# Chlorocebus sabaeus PSMA4 – Proteasome subunit alpha type

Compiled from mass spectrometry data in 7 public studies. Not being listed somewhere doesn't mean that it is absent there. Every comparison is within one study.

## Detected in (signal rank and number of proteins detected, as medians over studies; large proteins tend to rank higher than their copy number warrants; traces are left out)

- COS-7 cells; #470 of 7900 (1 study)
- Vero E6 cells (Chlorocebus sabaeus with Severe acute respiratory syndrome coronavirus 2); #610 of 2900 (6 studies, 250 to 2600)
- Vero E6 cells; #2500 of 5100 (2 studies, 2200 to 2700)